**PP_3491 – Enoly-coenzyme A hydratase/isomerase family protein, Pseudomonas putida**

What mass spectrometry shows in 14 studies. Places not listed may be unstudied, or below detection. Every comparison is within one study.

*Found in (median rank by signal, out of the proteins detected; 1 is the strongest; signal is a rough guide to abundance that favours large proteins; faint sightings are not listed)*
cultured cells  #810 of 2000 (14 studies, middle half 600 to 970)

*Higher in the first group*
fleQ deletion vs parent strain — engineered Pseudomonas putida KT2440 strain 2162 cells — 1.6x (n=4)
gacA deletion vs parent strain — engineered Pseudomonas putida KT2440 strain 2162 cells — 1.8x (n=4)
isoprenol vs no isoprenol — Pseudomonas putida KT2440 strain HGL0640 cultured in M9 glucose medium — 2.6x (n=3)
2 g/L isoprenol vs glucose — Pseudomonas putida KT2440 wild-type cells carrying plasmid pTE518 — 1.7x (n=2)
CRISPRi PP_0368+PP_0528+PP_0812 vs control strain — Pseudomonas putida KT2440 CRISPRi strains engineered for isoprenol production — 2.3x (n=3)

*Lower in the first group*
L-malate added to D-alanine vs D-alanine alone — engineered Pseudomonas putida KT2440 strain grown in M9 minimal medium — 1.9x (n=3)
1 g/L isoprenol vs no isoprenol — Pseudomonas putida KT2440 carrying an empty vector — 1.6x (n=4)
CRISPRi PP_0751+PP_0814+PP_4189 vs control strain — Pseudomonas putida KT2440 CRISPRi strains engineered for isoprenol production — 2x (n=3)
CRISPRi PP_0751+PP_4191 vs control strain — Pseudomonas putida KT2440 CRISPRi strains engineered for isoprenol production — 2.6x (n=3)
CRISPRi PP_0751+PP_4192 vs control strain — Pseudomonas putida KT2440 CRISPRi strains engineered for isoprenol production — 6.4x (n=3)
CRISPRi PP_0812+PP_0815+PP_4189 vs control strain — Pseudomonas putida KT2440 CRISPRi strains engineered for isoprenol production — 1.8x (n=3)
CRISPRi PP_0813+PP_0814+PP_0815 vs control strain — Pseudomonas putida KT2440 CRISPRi strains engineered for isoprenol production — 3.9x (n=3)
0.5 uM PQQ vs DMSO, start-phase culture — Pseudomonas putida KT2440 cells — 2x (n=4)
acetate-evolved clone vs parental strain, both grown in 100 mM acetate — genome-reduced Pseudomonas putida KT2440 SEM1.4 cells grown on acetate minimal medium — 22x (n=4)
gacA E197K and fabB L77P double mutant vs parental strain, both grown in 100 mM acetate — genome-reduced Pseudomonas putida KT2440 SEM1.4 cells grown on acetate minimal medium — 7.9x (n=4)